== Leaf apoplastic fluid of resistant ThatcherLr1 versus susceptible Thatcher wheat 5 days after leaf rust inoculation ==

Near-isogenic bread wheat lines that differ in the Lr1 leaf rust resistance gene were both inoculated with Puccinia triticina race-1. Race-1 is avirulent on Lr1, so fungal growth is arrested in ThatcherLr1 but continues in Thatcher. Apoplastic fluid was collected by centrifuging the leaves five days after inoculation, and proteins from both wheat and the fungus were identified.

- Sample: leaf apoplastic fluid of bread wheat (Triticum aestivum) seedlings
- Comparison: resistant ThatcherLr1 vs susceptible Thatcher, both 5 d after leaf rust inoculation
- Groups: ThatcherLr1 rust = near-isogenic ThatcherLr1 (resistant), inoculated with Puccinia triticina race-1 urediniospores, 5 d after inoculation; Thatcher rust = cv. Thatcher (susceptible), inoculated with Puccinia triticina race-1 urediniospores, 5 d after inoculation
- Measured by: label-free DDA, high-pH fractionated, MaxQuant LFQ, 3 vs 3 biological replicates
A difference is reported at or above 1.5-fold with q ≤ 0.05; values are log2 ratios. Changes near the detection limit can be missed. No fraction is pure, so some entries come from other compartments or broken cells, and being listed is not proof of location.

Of 3167 proteins tested, none was higher and 360 lower in “ThatcherLr1 rust” than in “Thatcher rust”.

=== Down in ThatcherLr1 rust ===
- PTTG_06474, Chitinase; -8.3, 3/3 agree
- PTTG_09784, Transket_pyr domain-containing protein; -8.3, 2/2 agree
- PTTG_00430, Enolase; -7.3, 2/2 agree
- A0A0C4EIL9, Uncharacterized protein; -7.1, 2/2 agree
- PTTG_12725, Secreted protein; -5.2, 3/3 agree
- PTTG_05801, Protein BMH2; -3.7, 3/3 agree

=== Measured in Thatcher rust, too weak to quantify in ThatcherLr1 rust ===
- PTTG_03821, Adenosylhomocysteinase; 3/3 replicates
- PTTG_00994, Elongation factor 2; 3/3 replicates
- PTTG_00522, Secreted protein; 3/3 replicates
- A0A0C4F117, Uncharacterized protein; 3/3 replicates
- PTTG_05827, Heat shock protein 60; 3/3 replicates
- PTTG_09338, Peptidase_M24 domain-containing protein; 3/3 replicates
- PTTG_28269, Thiamine thiazole synthase; 3/3 replicates
- PTTG_06867, HATPase_c domain-containing protein; 3/3 replicates
- PTTG_08852, Elongation factor 1-alpha; 3/3 replicates
- PTTG_29181, Saccharopine dehydrogenase [NADP(+), L-glutamate-forming]; 3/3 replicates
- PTTG_03652, Adenosine kinase; 3/3 replicates
- PTTG_08772, Aldo_ket_red domain-containing protein; 3/3 replicates
- PTTG_03429, Inorganic pyrophosphatase; 3/3 replicates
- PTTG_08896, ACB domain-containing protein; 3/3 replicates
- PTTG_06112, Elongation factor EF-3; 3/3 replicates
- PTTG_06434, Uncharacterized protein; 3/3 replicates
- PTTG_04695, Aminopeptidase; 3/3 replicates
- PTTG_08247, CHZ domain-containing protein; 3/3 replicates
- A0A180GST9, Glyceraldehyde-3-phosphate dehydrogenase; 3/3 replicates
- PTTG_08360, Pyruvate kinase; 3/3 replicates
- PTTG_06577, Secreted protein; 3/3 replicates
- PTTG_00696, HABP4_PAI-RBP1 domain-containing protein; 3/3 replicates
- PTTG_27844, Secreted protein; 3/3 replicates
- PTTG_04746, Uncharacterized protein; 3/3 replicates
- PTTG_08501, FK506-binding protein; 3/3 replicates
- PTTG_10178, Uncharacterized protein; 3/3 replicates
- PTTG_07511, Piwi domain-containing protein; 3/3 replicates
- PTTG_09516, Elongation factor 1-gamma; 3/3 replicates
- PTTG_02749, Chitinase; 3/3 replicates
- PTTG_03499, Elongation factor 1-beta; 3/3 replicates
- PTTG_00396, RRM domain-containing protein; 3/3 replicates
- PTTG_02090, Nucleosome assembly protein; 3/3 replicates
- PTTG_25262, Chitinase; 3/3 replicates
- PTTG_01623, Cell division cycle protein 48; 3/3 replicates
- PTTG_05544, Secreted protein; 3/3 replicates
- PTTG_27677, Importin N-terminal domain-containing protein; 3/3 replicates
- PTTG_01945, Argininosuccinate synthase; 3/3 replicates
- PTTG_02579, Aconitate hydratase, mitochondrial; 3/3 replicates
- PTTG_09412, Citrate synthase; 3/3 replicates
- PTTG_30646, ADH_zinc_N domain-containing protein; 3/3 replicates
- PTTG_03168, Uncharacterized protein; 3/3 replicates
- PTTG_06672, Ribosomal_L14e domain-containing protein; 3/3 replicates
- PTTG_06440, Pyruvate carboxylase; 3/3 replicates
- PTTG_05826, Chaperonin GroS; 3/3 replicates
- PTTG_11646, Secreted protein; 3/3 replicates
- PTTG_06555, 14-3-3-like protein; 3/3 replicates
- PTTG_0675, Phospho-2-dehydro-3-deoxyheptonate aldolase; 3/3 replicates
- A0A0C4F1S9, Uncharacterized protein; 3/3 replicates
- PTTG_08592, 3-isopropylmalate dehydrogenase; 3/3 replicates
- PTTG_03284, 60S acidic ribosomal protein P0; 3/3 replicates
- PTTG_06273, RRM domain-containing protein; 3/3 replicates
- PTTG_02372, Secreted protein; 3/3 replicates
- PTTG_08574, Peptidase A1 domain-containing protein; 3/3 replicates
- PTTG_07398, Thaumatin-like protein; 3/3 replicates
- PTTG_09847, Uncharacterized protein; 3/3 replicates
- PTTG_00511, NTF2 domain-containing protein; 3/3 replicates
- PTTG_06243, Polysacc_synt_4 domain-containing protein; 3/3 replicates
- PTTG_00388, 60S ribosomal protein L12; 3/3 replicates
- PTTG_03577, Cytochrome c; 3/3 replicates
- PTTG_28217, Thioredoxin; 3/3 replicates
- PTTG_01714, Peptidylprolyl isomerase; 3/3 replicates
- PTTG_03356, Glucose-6-phosphate isomerase; 3/3 replicates
- PTTG_09601, Prolyl endopeptidase; 3/3 replicates
- PTTG_01712, Proteasome endopeptidase complex; 3/3 replicates
- PTTG_03866, mannan endo-1,4-beta-mannosidase; 3/3 replicates
- PTTG_08374, Deoxyuridine 5'-triphosphate nucleotidohydrolase; 3/3 replicates
- PTTG_00176, E3 ubiquitin ligase complex SCF subunit; 3/3 replicates
- PTTG_01237, Putative peroxiredoxin; 3/3 replicates
- PTTG_03181, S-methyl-5-thioadenosine phosphorylase; 3/3 replicates
- PTTG_12008, CS domain-containing protein; 3/3 replicates
- PTTG_04158, Uncharacterized protein; 3/3 replicates
- ckx1, cytokinin dehydrogenase from Triticum aestivum; 3/3 replicates
- PTTG_04832, 40S ribosomal protein S4; 3/3 replicates
- PTTG_07592, 2',3'-cyclic-nucleotide 3'-phosphodiesterase; 3/3 replicates
- PTTG_06626, HTH La-type RNA-binding domain-containing protein; 3/3 replicates
- PTTG_01840, ATP synthase subunit beta; 3/3 replicates
- PTTG_07340, Lysine--tRNA ligase; 3/3 replicates
- PTTG_02409, 60S ribosomal protein L4-A; 3/3 replicates
- PTTG_03524, Rho GDP-dissociation inhibitor; 3/3 replicates
- PTTG_06099, Glutaredoxin domain-containing protein; 3/3 replicates
- PTTG_03545, RRM domain-containing protein; 3/3 replicates
- PTTG_05323, 40S ribosomal protein S19-A; 3/3 replicates
- PTTG_05499, TPR_REGION domain-containing protein; 3/3 replicates
- PTTG_07355, Succinate--CoA ligase; 3/3 replicates
- PTTG_04538, 40S ribosomal protein S22; 3/3 replicates
- PTTG_05148, Arginyl-tRNA synthetase; 3/3 replicates
- PTTG_07077, Ribosomal protein L22e; 3/3 replicates
- PTTG_01076, Hsp70-like protein; 3/3 replicates
- PTTG_00521, ATP synthase subunit alpha; 3/3 replicates
- PTTG_00829, Serine hydroxymethyltransferase; 3/3 replicates
- PTTG_00212, 60S ribosomal protein L13; 3/3 replicates
- PTTG_03549, chitin deacetylase; 3/3 replicates
- PTTG_07129, S10_plectin domain-containing protein; 3/3 replicates
- PTTG_09282, Nucleosome assembly protein; 3/3 replicates
- PTTG_01827, protein disulfide-isomerase; 3/3 replicates
- PTTG_01651, F-box domain-containing protein; 3/3 replicates
- PTTG_01401, 40S ribosomal protein S18; 3/3 replicates
- PTTG_02168, Phosphoglucomutase; 3/3 replicates
- PTTG_03528, Threonyl-tRNA synthetase; 3/3 replicates
- PTTG_07948, Proteasome subunit alpha type; 3/3 replicates
- PTTG_08542, Uncharacterized protein; 3/3 replicates
- PTTG_06586, 60S ribosomal protein L11; 3/3 replicates
- PTTG_01858, Ketol-acid reductoisomerase, mitochondrial; 3/3 replicates
- PTTG_05820, Large subunit ribosomal protein L9e; 3/3 replicates
- PTTG_05467, Obg-like ATPase 1; 3/3 replicates
- PTTG_01502, Caprin-1 dimerization domain-containing protein; 3/3 replicates
- PTTG_01833, Malate dehydrogenase; 3/3 replicates
- PTTG_06943, Ca3427-like PBP 2 domain-containing protein; 3/3 replicates
- A0A0C4ET28, Uncharacterized protein; 3/3 replicates
- PTTG_05116, Lipase_GDSL domain-containing protein; 3/3 replicates
- PTTG_12625, GH131_N domain-containing protein; 3/3 replicates
- PTTG_01480, Proteasome subunit alpha type; 3/3 replicates
- PTTG_08056, Large subunit ribosomal protein L5e; 3/3 replicates
- PTTG_03628, NAD-specific glutamate dehydrogenase; 3/3 replicates
- PTTG_06415, DLH domain-containing protein; 3/3 replicates
- PTTG_02126, ATP-citrate synthase; 3/3 replicates
- PTTG_02398, Uncharacterized protein; 3/3 replicates
- PTTG_04831, Small subunit ribosomal protein S14e; 3/3 replicates
- PTTG_02429, Ubiquitin-like domain-containing protein; 3/3 replicates
- PTTG_03842, Biotin carboxylase; 3/3 replicates
- PTTG_03667, UV excision repair protein RAD23; 3/3 replicates
- PTTG_05735, alpha-galactosidase; 3/3 replicates
- PTTG_07672, Proteasome subunit alpha type; 3/3 replicates
- PTTG_12601, Uncharacterized protein; 3/3 replicates
- PTTG_05658, 3-isopropylmalate dehydrogenase; 3/3 replicates
- PTTG_29061, Fatty acid synthase subunit alpha; 3/3 replicates
- A0A0C4F3S8, Uncharacterized protein; 3/3 replicates
- PTTG_05956, Uncharacterized protein; 3/3 replicates
- PTTG_09820, 60S ribosomal protein L7; 3/3 replicates
- PTTG_06824, proline--tRNA ligase; 3/3 replicates
- PTTG_00561, 60S acidic ribosomal protein P2; 3/3 replicates
- PTTG_05453, Glutamine synthetase; 3/3 replicates
- PTTG_00911, Tubulin-specific chaperone A; 3/3 replicates
- PTTG_04893, Eukaryotic translation initiation factor 5A; 3/3 replicates
- PTTG_00689, 40S ribosomal protein S3; 3/3 replicates
- PTTG_03574, Glycerol-3-phosphate dehydrogenase; 3/3 replicates
- PTTG_05898, Polyadenylate-binding protein; 3/3 replicates
- PTTG_08898, Cytochrome b5 heme-binding domain-containing protein; 3/3 replicates
- PTTG_08507, 2-methylcitrate dehydratase; 3/3 replicates
- PTTG_06166, Hydroxymethylglutaryl-CoA synthase; 3/3 replicates
- PTTG_04171, Inositol-3-phosphate synthase; 3/3 replicates
- PTTG_08454, Chitinase; 3/3 replicates
- PTTG_09373, Pyridoxine biosynthesis protein PDX1; 3/3 replicates
- PTTG_04453, RRM domain-containing protein; 3/3 replicates
- PTTG_03354, Large subunit ribosomal protein L7Ae; 3/3 replicates
- PTTG_07253, Nuclear transport factor 2; 3/3 replicates
- PTTG_05201, Protein NMT1; 3/3 replicates
- PTTG_01108, J domain-containing protein; 3/3 replicates
- PTTG_05241, Mitochondrial presequence protease; 3/3 replicates
- PTTG_07131, protein-serine/threonine phosphatase; 3/3 replicates
- PTTG_03777, Proteasome subunit alpha type; 3/3 replicates
- PTTG_28026, Heat shock 70kDa protein 4; 3/3 replicates
- PTTG_03711, 40S ribosomal protein S7; 3/3 replicates
- PTTG_01005, Ubiquitin-activating enzyme E1 1; 3/3 replicates
- PTTG_01669, RanBD1 domain-containing protein; 3/3 replicates
- PTTG_02278, Carbamoyl-phosphate synthase arginine-specific large chain; 3/3 replicates
- PTTG_00944, 60S ribosomal protein; 3/3 replicates
- PTTG_03918, Peptidase_M3 domain-containing protein; 3/3 replicates
- PTTG_00740, Copper/zinc superoxide dismutase; 3/3 replicates
- PTTG_02313, Phosphotransferase; 3/3 replicates
- PTTG_27503, Actin lateral binding protein; 3/3 replicates
- PTTG_02795, Uncharacterized protein; 3/3 replicates
- A0A0C4EWV4, Uncharacterized protein; 3/3 replicates
- PTTG_05910, Osmotin, thaumatin-like protein; 3/3 replicates
- PTTG_06777, Thioredoxin reductase; 3/3 replicates
- PTTG_09554, Homocitrate synthase, mitochondrial; 3/3 replicates
- PTTG_01541, RRM domain-containing protein; 3/3 replicates
- PTTG_05810, Proteasome subunit beta type; 3/3 replicates
- PTTG_02737, Glutamate synthase; 3/3 replicates
- ALA1, Alanine--tRNA ligase; 3/3 replicates
- W5BQF4, Lactoylglutathione lyase from Triticum aestivum; 3/3 replicates
- PTTG_04408, Hydroxyacylglutathione hydrolase; 3/3 replicates
- A0A180GG86, Eukaryotic translation initiation factor 3 subunit D; 3/3 replicates
- PTTG_01152, Amine oxidase domain-containing protein; 3/3 replicates
- PTTG_00142, 60S ribosomal protein L20; 3/3 replicates
- PTTG_02129, 40S ribosomal protein S5; 3/3 replicates
- PTTG_00208, Elongation factor 3; 3/3 replicates
- PTTG_00389, Guanine nucleotide-binding protein subunit beta-like protein; 3/3 replicates
- A0A0C4ELW2, Aspartate aminotransferase; 3/3 replicates
- PTTG_03133, FGGY-family pentulose kinase; 3/3 replicates
- PTTG_04291, 40S ribosomal protein S12; 3/3 replicates
- PTTG_08080, Glutathione S-transferase; 3/3 replicates
- PTTG_26127, Inhibitor I9 domain-containing protein; 3/3 replicates
- PTTG_08110, Proteasome subunit alpha type; 3/3 replicates
- PTTG_01222, Uncharacterized protein; 3/3 replicates
- PTTG_03815, 60S acidic ribosomal protein P1; 3/3 replicates
- PTTG_03162, Glutathione peroxidase; 3/3 replicates
- PTTG_01808, Argininosuccinate lyase; 3/3 replicates
- PTTG_05611, Importin-95; 3/3 replicates
- PTTG_07140, Glucose 1-dehydrogenase; 3/3 replicates
- PTTG_03538, Proteasome subunit alpha type; 3/3 replicates
- PTTG_01097, Uncharacterized protein; 3/3 replicates
- PTTG_05114, 40S ribosomal protein S8; 3/3 replicates
- PTTG_08180, Nascent polypeptide-associated complex subunit beta; 3/3 replicates
- PTTG_06873, Small subunit ribosomal protein S2e; 3/3 replicates
- PTTG_12726, lytic cellulose monooxygenase (C4-dehydrogenating); 3/3 replicates
- PTTG_07416, 6-phosphogluconolactonase; 3/3 replicates
- PTTG_02000, 40S ribosomal protein S9-B; 3/3 replicates
- PTTG_06556, Proteasome subunit beta; 3/3 replicates
- PTTG_05183, Coatomer subunit delta; 3/3 replicates
- PTTG_00989, 40S ribosomal protein S16; 3/3 replicates
- PTTG_01999, 60S ribosomal protein L21-A; 3/3 replicates
- PTTG_01404, 60S ribosomal protein L10; 3/3 replicates
- PTTG_06324, Secreted protein; 3/3 replicates
- PTTG_00560, 40S ribosomal protein S15; 3/3 replicates
- PTTG_07572, Phosphomannomutase; 3/3 replicates
- PTTG_01189, serine--tRNA ligase; 3/3 replicates
- PTTG_00945, D-3-phosphoglycerate dehydrogenase; 3/3 replicates
- PTTG_08733, 26S proteasome regulatory subunit RPN1; 3/3 replicates
- PTTG_06775, Importin subunit alpha; 3/3 replicates
- PTTG_01648, AIR synthase; 3/3 replicates
- PTTG_03906, Carbonic anhydrase; 3/3 replicates
- PTTG_12633, Aha1_N domain-containing protein; 3/3 replicates
- PTTG_06601, Uroporphyrinogen decarboxylase; 3/3 replicates
- PTTG_02109, Lactoylglutathione lyase, variant; 3/3 replicates
- PTTG_05796, Aspartate-semialdehyde dehydrogenase; 3/3 replicates
- PTTG_04116, Glutathione S-transferase; 3/3 replicates
- PTTG_09147, Protein mago nashi; 3/3 replicates
- PTTG_09958, Aspartate aminotransferase; 3/3 replicates
- PTTG_02217, TPR_REGION domain-containing protein; 3/3 replicates
- PTTG_01610, Saccharopine dehydrogenase; 3/3 replicates
- PTTG_07229, SBDS domain-containing protein; 3/3 replicates
- RPS1, 40S ribosomal protein S1; 3/3 replicates
- PTTG_06793, Xaa-Pro aminopeptidase P; 3/3 replicates
- PTTG_01813, Proteasome subunit beta type; 3/3 replicates
- PTTG_09180, CCT-theta; 3/3 replicates
- PTTG_09164, Uncharacterized protein; 3/3 replicates
- PTTG_11722, Secreted protein; 3/3 replicates
- PTTG_04503, Multifunctional fusion protein; 3/3 replicates
- PTTG_07275, AMP_N domain-containing protein; 3/3 replicates
- PTTG_06518, adenine phosphoribosyltransferase; 3/3 replicates
- PTTG_02709, RRM domain-containing protein; 3/3 replicates
- PTTG_01563, Malate dehydrogenase; 3/3 replicates
- PTTG_08055, GMP synthase; 3/3 replicates
- TIF32, Eukaryotic translation initiation factor 3 subunit A; 3/3 replicates
- PTTG_01369, Dihydrolipoyl dehydrogenase; 3/3 replicates
- PTTG_09731, dihydrolipoyllysine-residue succinyltransferase; 3/3 replicates
- PTTG_26516, Uncharacterized protein; 3/3 replicates
- PTTG_12514, Secreted protein; 3/3 replicates
- PRT1, Eukaryotic translation initiation factor 3 subunit B; 3/3 replicates
- PTTG_02233, 20S proteasome subunit beta 2; 3/3 replicates
- PTTG_00016, Peptidase S8/S53 domain-containing protein; 3/3 replicates
- PTTG_06741, Glutathione reductase; 3/3 replicates
- PTTG_07679, Adenylosuccinate lyase; 3/3 replicates
- PTTG_09594, HMG box domain-containing protein; 3/3 replicates
- PTTG_04566, UDP-N-acetylglucosamine diphosphorylase; 3/3 replicates
- PTTG_03022, Replication protein A C-terminal domain-containing protein; 3/3 replicates
- PTTG_07204, Uncharacterized protein; 3/3 replicates
- PTTG_03648, COesterase domain-containing protein; 3/3 replicates
- PTTG_01431, protein disulfide-isomerase; 3/3 replicates
- PTTG_07532, CobW C-terminal domain-containing protein; 3/3 replicates
- PTTG_09144, Phosphoacetylglucosamine mutase; 3/3 replicates
- PTTG_04089, RFX-type winged-helix domain-containing protein; 3/3 replicates
- PTTG_02219, Mannose-6-phosphate isomerase; 3/3 replicates
- PTTG_25220, FAD-binding PCMH-type domain-containing protein; 3/3 replicates
- PTTG_04843, Carboxypeptidase; 3/3 replicates
- PTTG_07807, Proteasome subunit beta type; 3/3 replicates
- ckx, Cytokinin oxidase from Triticum aestivum; 3/3 replicates
- A0A0C4EIQ8, Uncharacterized protein; 3/3 replicates
- PTTG_05417, Mitochondrial glyco protein; 3/3 replicates
- PTTG_00382, 50S ribosomal protein L22; 3/3 replicates
- TIF35, Eukaryotic translation initiation factor 3 subunit G; 3/3 replicates
- PTTG_10308, (2E,6E)-farnesyl diphosphate synthase; 3/3 replicates
- PTTG_12430, Secreted protein; 3/3 replicates
- PTTG_00819, asparagine synthase (glutamine-hydrolyzing); 3/3 replicates
- PTTG_00906, 6,7-dimethyl-8-ribityllumazine synthase; 3/3 replicates
- A0A1D6BKF9, 4-hydroxy-4-methyl-2-oxoglutarate aldolase from Triticum aestivum; 3/3 replicates
- PTTG_01337, Actin-like protein 3; 3/3 replicates
- PTTG_02150, Asparaginyl-tRNA synthetase; 3/3 replicates
- PTTG_02520, L-arabinitol 4-dehydrogenase; 3/3 replicates
- PTTG_04025, 2-isopropylmalate synthase; 3/3 replicates
- PTTG_03460, Proteasome subunit beta type; 3/3 replicates
- PTTG_05158, 40S ribosomal protein S11; 3/3 replicates
- PTTG_00821, Eukaryotic translation initiation factor 2 subunit alpha; 3/3 replicates
- PTTG_09566, ubiquitinyl hydrolase 1; 3/3 replicates
- PTTG_00041, Isocitrate dehydrogenase; 3/3 replicates
- PTTG_09745, kynurenine--oxoglutarate transaminase; 3/3 replicates
- PTTG_27668, Peptidyl-prolyl cis-trans isomerase; 3/3 replicates
- PTTG_06852, Peptidase A1 domain-containing protein; 3/3 replicates
- PTTG_25534, Secreted protein; 3/3 replicates
- PTTG_08656, EIF2B_5 domain-containing protein; 3/3 replicates
- PTTG_00766, ATP phosphoribosyltransferase; 3/3 replicates
- PTTG_09204, inositol-phosphate phosphatase; 3/3 replicates
- PTTG_06223, Glycine cleavage system H protein; 3/3 replicates
- PTTG_00737, Glucosamine 6-phosphate N-acetyltransferase; 3/3 replicates
- PTTG_03783, 26S proteasome regulatory subunit RPN2; 3/3 replicates
- PTTG_04640, RRM domain-containing protein; 3/3 replicates
- PTTG_10563, NAD(P)-bd_dom domain-containing protein; 3/3 replicates
- NIP1, Eukaryotic translation initiation factor 3 subunit C; 3/3 replicates
- PTTG_04514, Ribose-5-phosphate isomerase; 3/3 replicates
- PTTG_02744, Pyrimidine-specific carbamoyl phosphate synthase-aspartate carbamoyl transferase; 3/3 replicates
- PTTG_27957, phosphoserine transaminase; 3/3 replicates
- PTTG_08336, Coatomer subunit alpha; 3/3 replicates
- PTTG_01516, Pyrimidine 5'-nucleotidase; 3/3 replicates
- PTTG_05915, Cofilin; 3/3 replicates
- PTTG_06088, Hsp90 chaperone protein kinase-targeting subunit; 3/3 replicates
- PTTG_03018, TFIIS N-terminal domain-containing protein; 3/3 replicates
- PTTG_00332, dihydroxy-acid dehydratase; 3/3 replicates
- PTTG_28501, CS domain-containing protein; 3/3 replicates
- PTTG_04892, Uncharacterized protein; 3/3 replicates
- PTTG_05911, Uncharacterized protein; 3/3 replicates
- PTTG_08453, Chitinase; 3/3 replicates
- PTTG_07451, Nuclear movement protein nudC; 3/3 replicates
- PTTG_04405, Protein transporter SEC23; 3/3 replicates
- PTTG_05635, Chorismate synthase; 3/3 replicates
- PTT, Pyruvate dehydrogenase E1 component subunit alpha; 3/3 replicates
- PTTG_05192, ATP-dependent RNA helicase eIF4A; 3/3 replicates
- PTTG_26269, Phosphoribosylformylglycinamidine synthase; 3/3 replicates
- PTTG_28760, 3-isopropylmalate dehydratase; 3/3 replicates
- W5FY62, Glucose-6-phosphate isomerase from Triticum aestivum; 3/3 replicates
- PTTG_12592, N-acetyltransferase domain-containing protein; 3/3 replicates
- PTTG_04426, 40S ribosomal protein S13; 3/3 replicates
- PTTG_25, Proliferating cell nuclear antigen; 3/3 replicates
- PTTG_02450, Carboxypeptidase D; 3/3 replicates
- A0A180H0U0, Eukaryotic translation initiation factor 2 subunit gamma; 3/3 replicates
- PTTG_03808, PPM-type phosphatase domain-containing protein; 3/3 replicates
- LIA1, Deoxyhypusine hydroxylase; 3/3 replicates
- PTTG_06164, glucan endo-1,3-beta-D-glucosidase; 3/3 replicates
- PTTG_00174, Uncharacterized protein; 3/3 replicates
- PTTG_09934, Eukaryotic translation initiation factor 2A; 3/3 replicates
- PTTG_05140, Isoleucyl-tRNA synthetase; 3/3 replicates
- PTTG_12145, Aspartyl-tRNA synthetase; 3/3 replicates
- PTTG_05438, Peptidase S8/S53 domain-containing protein; 3/3 replicates
- PTTG_03366, RRM domain-containing protein; 3/3 replicates
- PTTG_02595, Aminomethyltransferase; 3/3 replicates
- PTTG_01168, 60S ribosomal protein L27; 3/3 replicates
- PTTG_08605, Guanylate kinase; 3/3 replicates
- PTTG_01501, Transcription factor; 3/3 replicates
- PTTG_12239, PCI domain-containing protein; 3/3 replicates
- PTTG_28824, WD_REPEATS_REGION domain-containing protein; 3/3 replicates
- PTTG_04108, fumarate hydratase; 3/3 replicates
- PTTG_06190, SGNH_hydro domain-containing protein; 3/3 replicates
- PTTG_07538, Phosphoribosylaminoimidazole carboxylase; 3/3 replicates
- PTTG_03867, mannan endo-1,4-beta-mannosidase; 3/3 replicates
- PTTG_02003, Sugar phosphate phosphatase; 3/3 replicates
- PTTG_03987, Histidine biosynthesis trifunctional protein; 3/3 replicates
- PTTG_12483, 6-phosphogluconolactonase; 3/3 replicates
- PTTG_02581, Protein arginine N-methyltransferase 1; 3/3 replicates
- PTTG_02119, Peptidyl-prolyl cis-trans isomerase; 3/3 replicates
- PTTG_01303, Laccase; 3/3 replicates
- PTTG_05456, Profilin; 3/3 replicates
- PTTG_06655, Ran GTPase-activating protein 1; 3/3 replicates
- PTTG_03211, Chaperone DnaJ; 3/3 replicates
- PTTG_04810, Methylenetetrahydrofolate reductase; 3/3 replicates
- PTTG_03491, Flavodoxin-like domain-containing protein; 3/3 replicates
- PTTG_02295, Fimbrin; 3/3 replicates
- PTTG_08249, aldehyde dehydrogenase (NAD(+)); 3/3 replicates
- PTTG_03125, Pentafunctional AROM polypeptide; 3/3 replicates
- PTTG_02498, Valyl-tRNA synthetase; 3/3 replicates
- PTTG_09197, Serine/threonine-protein phosphatase; 3/3 replicates
- PTTG_01422, Oxidored_FMN domain-containing protein; 3/3 replicates
- PTTG_25934, Nuclear segregation protein Bfr1; 3/3 replicates
- PTTG_06087, Carboxypeptidase; 3/3 replicates
- PTTG_02988, Leuk-A4-hydro_C domain-containing protein; 3/3 replicates

Nearly all of the strongest differences are Puccinia triticina proteins that are much lower or not detected in the resistant line. This mainly reflects how much fungus is in the leaf, not changes in wheat proteins. Besides secreted proteins and a chitinase, the fungal proteins include intracellular proteins such as enolase, elongation factors and the mitochondrial chaperone HSP60, which suggests material from hyphae or damaged fungal cells.